Title: Gnai3 (Guanine nucleotide-binding protein G(i) subunit alpha-3), Mus musculus [Q9DC51] (entries 1 to 205 of 410)

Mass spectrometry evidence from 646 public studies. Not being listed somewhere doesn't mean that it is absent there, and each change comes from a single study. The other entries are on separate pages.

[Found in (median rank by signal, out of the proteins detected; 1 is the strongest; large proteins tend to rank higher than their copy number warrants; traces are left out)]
- liver-recruited macrophages — #380 of 4600 (1 study)
- pancreatic cancer organoids — #420 of 5100 (1 study)
- peritoneal macrophages — #520 of 6800 (1 study)
- hematopoietic progenitor cells — #530 of 6600 (1 study)
- paw skin — #580 of 6900 (2 studies, 390 to 780)
- intestinal epithelial cells — #600 of 7300 (1 study)
- peritoneal mast cells — #550 of 4700 (1 study)
- γδT17 cells — #680 of 6100 (1 study)
- kidney glomerulus — #860 of 8800 (1 study)
- alveolar type 2 cells — #600 of 3700 (1 study)
- gonadal white adipocytes — #880 of 7600 (1 study)
- dorsal root ganglion — #900 of 7900 (3 studies, 790 to 2200)
- J774A.1 cells — #790 of 5900 (1 study)
- E0771 cells — #810 of 6000 (1 study)
- small intestine epithelium — #680 of 4200 (2 studies, 550 to 820)
- brainstem — #750 of 5000 (2 studies, 400 to 1100)
- Th2 cells — #920 of 7200 (2 studies, 540 to 1300)
- IMG microglial cells — #960 of 7700 (2 studies, 810 to 1100)
- sciatic nerve — #850 of 5500 (6 studies, 400 to 1700)
- Hoxb8-derived neutrophils — #720 of 3900 (1 study)
- embryonic cerebral cortex — #910 of 6200 (2 studies, 890 to 930)
- spinal cord macrophages — #1100 of 8400 (1 study)
- cancer-associated fibroblasts — #900 of 5500 (1 study)
- colon (Mus musculus with Citrobacter rodentium) — #840 of 4700 (1 study)
- thymus — #1100 of 7800 (3 studies, 840 to 1100)
- small intestine — #1000 of 6900 (1 study)
- splenic red pulp macrophages — #1000 of 6400 (1 study)
- blood myeloid cells — #980 of 6000 (1 study)
- stomach — #1100 of 7700 (3 studies, 1000 to 4900)
- bone marrow neutrophils — #820 of 4000 (3 studies, 450 to 1100)
- cultured microglia — #1100 of 7000 (1 study)
- blood basophils — #800 of 3700 (1 study)
- ileum — #1000 of 6100 (1 study)
- BV-2 cells — #880 of 4300 (4 studies, 600 to 2600)
- pancreas — #950 of 4800 (4 studies, 460 to 1100)
- RIL-175 cells — #600 of 1900 (1 study)
- intestinal crypt (Paneth cell-enriched) — #440 of 1000 (1 study)
- peritoneal exudate cells — #960 of 4700 (1 study)
- BMA3.1A7 cells — #1000 of 5500 (1 study)
- skin — #1000 of 5100 (2 studies, 930 to 1100)
- thoracic aorta — #1300 of 7900 (1 study)
- nucleus pulposus — #940 of 4300 (1 study)
- cortical neurons (Mus musculus with West Nile virus) — #1000 of 4800 (1 study)
- MEF cells — #1100 of 5100 (1 study)
- cornea — #500 of 1100 (1 study)
- adipose tissue — #1200 of 6500 (1 study)
- subcutaneous white adipose tissue — #1200 of 6900 (2 studies, 1200 to 1300)
- spinal cord stem cell cultures — #1300 of 7700 (1 study)
- MutuDC cells — #1200 of 6400 (1 study)
- germinal vesicle oocytes — #960 of 3800 (2 studies, 490 to 1400)
- neuroblastoma tumor — #1400 of 8200 (2 studies, 1300 to 1600)
- cardiac outflow tract — #1300 of 6200 (1 study)
- oocytes — #970 of 3600 (5 studies, 530 to 3400)
- metaphase II oocytes — #660 of 1600 (1 study)
- kidney — #1100 of 4800 (24 studies, middle half 860 to 1700)
- glomerular endothelial cells — #1000 of 4000 (1 study)
- cortical thymic epithelial cells — #900 of 2900 (1 study)
- immortalized bone marrow-derived macrophages — #1200 of 5400 (2 studies, 860 to 1600)
- aortic root — #830 of 2400 (1 study)
- alveolar macrophages — #1100 of 4000 (1 study)
- CD4+ T cells — #1400 of 6600 (8 studies, middle half 1000 to 1900)
- head — #1300 of 5800 (1 study)
- primary neurons — #1600 of 9200 (1 study)
- intestinal villus — #550 of 1000 (1 study)
- embryo — #1300 of 5400 (2 studies, 1100 to 1400)
- bone marrow-derived macrophages — #1100 of 4300 (12 studies, middle half 1000 to 1500)
- preosteoclasts — #1300 of 5600 (1 study)
- naive CD8+ T cells — #1200 of 4700 (2 studies, 950 to 1400)
- pericytes — #1200 of 5000 (1 study)
- mast cells — #1400 of 6600 (1 study)
- calvaria — #1200 of 4600 (1 study)
- jejunum — #1300 of 5400 (3 studies, 1000 to 1600)
- Paneth cells (Mus musculus with Salmonella enterica) — #1200 of 4600 (1 study)
- lymph node fibroblastic reticular cells — #940 of 2800 (1 study)
- posterior presomitic mesoderm — #1500 of 7400 (1 study)
- AML12 cells — #1100 of 4100 (3 studies, 820 to 1400)
- subcutaneous adipose tissue — #1400 of 6200 (2 studies, 1300 to 1500)
- MII oocytes — #1300 of 5200 (3 studies, 1300 to 1700)
- pancreatic cancer cells — #1500 of 7100 (1 study)
- anterior presomitic mesoderm — #1600 of 7500 (1 study)
- distal colon — #1400 of 6000 (1 study)
- Paneth cells — #1200 of 4600 (1 study)
- bone marrow-derived dendritic cells — #990 of 2900 (2 studies, 720 to 1300)
- T-cell blasts — #1200 of 4100 (1 study)
- brain endothelial cells — #1200 of 4300 (5 studies, 1100 to 1700)
- Hepa 1-6 cells — #1500 of 6100 (2 studies, 900 to 2000)
- lung neutrophils — #1200 of 4000 (2 studies, 570 to 1800)
- Pfa1 cells — #1200 of 4100 (1 study)
- CD8+ T cells — #1600 of 6500 (14 studies, middle half 950 to 1700)
- proximal colon — #1500 of 5900 (1 study)
- visceral adipose tissue — #1500 of 6300 (2 studies, 1500 to 1600)
- pulmonary artery smooth muscle cells — #920 of 2200 (1 study)
- glomeruli — #1900 of 9700 (1 study)
- MIN6 cells — #1500 of 5600 (2 studies, 1400 to 1500)
- podocytes — #1500 of 5500 (2 studies, 870 to 2000)
- nucleus accumbens — #1200 of 3400 (2 studies, 740 to 1600)
- tenocytes — #1600 of 6200 (1 study)
- 2-cell embryo — #850 of 1800 (2 studies, 670 to 1000)
- cortical neurons — #1400 of 5200 (8 studies, middle half 840 to 2300)
- pancreatic islets — #1500 of 5900 (5 studies, 470 to 2300)
- macrophages — #1500 of 5500 (2 studies, 1300 to 1600)
- microglia — #1500 of 5600 (10 studies, middle half 1300 to 1700)
- liver endothelial cells — #1300 of 4100 (1 study)
- cytotoxic T cells — #1600 of 6600 (5 studies, 990 to 1900)
- mesangial cells — #1200 of 3500 (1 study)
- 1-cell embryo — #910 of 2000 (2 studies, 640 to 1200)
- activated T cells — #970 of 2300 (1 study)
- small cell lung cancer cells — #1500 of 5700 (1 study)
- bone marrow inflammatory monocytes — #1700 of 6700 (1 study)
- granulosa cells — #1200 of 3200 (1 study)
- glomerulus — #1300 of 4200 (5 studies, 870 to 4300)
- somites — #1800 of 7500 (1 study)
- pancreatic epithelial cells — #1500 of 5400 (1 study)
- Neuro-2a cells — #1700 of 6900 (3 studies, 1000 to 1800)
- embryonic fibroblasts — #1500 of 5000 (25 studies, middle half 1000 to 2000)
- hypothalamus — #1800 of 7100 (3 studies, 1500 to 2600)
- corpus callosum — #1500 of 5100 (2 studies, 1200 to 1800)
- intestinal organoids — #1400 of 4600 (3 studies, 1300 to 1500)
- calvarial osteoblasts — #1500 of 4800 (1 study)
- blood progenitor cells — #1900 of 8300 (1 study)
- lung — #1600 of 5700 (19 studies, middle half 990 to 1900)
- 3T3-L1 adipocytes — #1200 of 3000 (1 study)
- gastric epithelial cells — #1400 of 4400 (1 study)
- Hoxb8-derived macrophages — #1500 of 5100 (2 studies, 1400 to 1600)
- naive CD4+ T cells — #1300 of 3800 (3 studies, 1200 to 1700)
- Hoxb8-FL cells — #1100 of 2600 (1 study)
- ovary — #1800 of 6900 (2 studies, 1300 to 2300)
- spinal cord neural stem cells — #1600 of 5400 (1 study)
- bone marrow-derived macrophages (Mus musculus with Mycobacterium avium) — #1000 of 2100 (1 study)
- spleen — #1600 of 5400 (11 studies, middle half 1200 to 2000)
- mIMCD-3 cells — #1600 of 5100 (2 studies, 1400 to 1700)
- tendon — #1100 of 2300 (1 study)
- cerebellum — #1700 of 6000 (8 studies, middle half 1400 to 2900)
- TtT/GF cells — #980 of 2000 (1 study)
- activated B cells — #2000 of 7800 (2 studies, 1800 to 2100)
- late 1-cell embryo — #1600 of 5200 (2 studies, 1100 to 2100)
- neocortex — #1600 of 5100 (1 study)
- late 2-cell embryo — #1600 of 5200 (2 studies, 1100 to 2200)
- activated CD4+ T cells — #1500 of 4600 (2 studies, 1500 to 1600)
- oocytes and preimplantation embryos — #1200 of 2600 (1 study)
- marginal zone B cells — #1600 of 4900 (1 study)
- splenic marginal zone B cells — #1600 of 4900 (1 study)
- kidney medullary cells — #1500 of 4200 (1 study)
- AML cells — #1700 of 5600 (1 study)
- prostate — #1300 of 3100 (2 studies, 1100 to 1400)
- back skin dermis — #1000 of 1900 (1 study)
- bone marrow-derived dendritic cells (Mus musculus with Murine coronavirus) — #1200 of 2600 (1 study)
- superior mesenteric artery — #1100 of 2400 (1 study)
- iKras PDAC cells — #1700 of 5100 (1 study)
- forearm bone — #1900 of 6400 (1 study)
- bone marrow pro/pre-B cells — #1500 of 4200 (1 study)
- epididymal white adipose tissue — #1800 of 6200 (3 studies, 1200 to 2400)
- cortical cultures (Mus musculus with Human alphaherpesvirus 1) — #1500 of 4100 (1 study)
- synovial fluid — #1100 of 2000 (1 study)
- pelvis — #1900 of 6100 (1 study)
- tail tendon — #1200 of 2300 (1 study)
- cardiomyocytes — #1800 of 5500 (1 study)
- lung tumor — #1700 of 5000 (2 studies, 1300 to 2100)
- neural stem cells — #1500 of 4000 (3 studies, 590 to 2000)
- ear dermis — #1100 of 2000 (1 study)
- spinal cord — #1500 of 3500 (3 studies, 1200 to 2400)
- B cells — #1900 of 6000 (3 studies, 1300 to 3500)
- Hoxb8 progenitor cells — #1700 of 4800 (1 study)
- intestine — #2200 of 7600 (3 studies, 1100 to 2700)
- T cells — #1900 of 6100 (3 studies, 1800 to 2300)
- KP-1 cells — #1500 of 3600 (1 study)
- cecum — #1600 of 4200 (1 study)
- circle of Willis — #1600 of 4000 (1 study)
- hippocampal graft (Homo sapiens with Mus musculus) — #2200 of 7600 (1 study)
- femur — #2000 of 6200 (1 study)
- leukemia stem cells — #2000 of 6100 (2 studies, 1600 to 2300)
- natural killer cells — #1700 of 4600 (2 studies, 1300 to 2100)
- RAW264.7 cells — #1800 of 5300 (3 studies, 910 to 2000)
- peripheral nerve — #1400 of 2900 (1 study)
- cerebral cortex — #2000 of 6300 (11 studies, middle half 1700 to 3100)
- aorta — #1700 of 4400 (3 studies, 1400 to 2100)
- brain — #1900 of 5600 (35 studies, middle half 1500 to 2600)
- kidney tubules — #2000 of 6100 (2 studies, 1900 to 2100)
- colon — #1600 of 3900 (9 studies, middle half 1300 to 1700)
- liver — #1900 of 5200 (69 studies, middle half 1500 to 2300)
- cortical cultures — #1700 of 4200 (1 study)
- 8-cell embryo — #1500 of 3400 (2 studies, 890 to 2200)
- hippocampal neurons — #2300 of 7300 (2 studies, 1400 to 3100)
- saliva — #1400 of 2700 (1 study)
- back skin — #1600 of 3600 (1 study)
- full-grown oocytes — #1300 of 2200 (1 study)
- spleen B cells — #2100 of 5900 (2 studies, 2000 to 2100)
- bone marrow — #1400 of 2600 (3 studies, 1000 to 1500)
- C2C12 cells — #2100 of 6100 (2 studies, 2100 to 2200)
- immortalized macrophages — #1900 of 4900 (1 study)
- colon epithelial cells — #1900 of 4700 (5 studies, 1200 to 3400)
- hippocampus — #1900 of 4500 (31 studies, middle half 1700 to 2400)
- 4-cell embryo — #1300 of 2000 (3 studies, 730 to 1900)
- testis — #2100 of 5500 (8 studies, middle half 1900 to 2500)
- NIH-3T3 cells — #2200 of 6200 (4 studies, 2100 to 2200)
- astrocytes — #2300 of 6800 (2 studies, 2000 to 2600)
- splenic CD4+ T cells — #1200 of 1700 (1 study)
- RAW264.7 cells (Mus musculus with Streptococcus suis) — #1500 of 2800 (1 study)
- Pfa1 embryonic fibroblasts — #1500 of 2800 (1 study)
- spermatogonia — #2400 of 7300 (1 study)
- Y1 cells — #1700 of 3400 (1 study)
- lung adenocarcinoma cells — #2100 of 5500 (1 study)
- brown adipose tissue — #2000 of 5000 (8 studies, middle half 1600 to 2600)
- lung tumor-derived cells — #1300 of 2000 (1 study)
- MPC3 cells — #1500 of 2500 (1 study)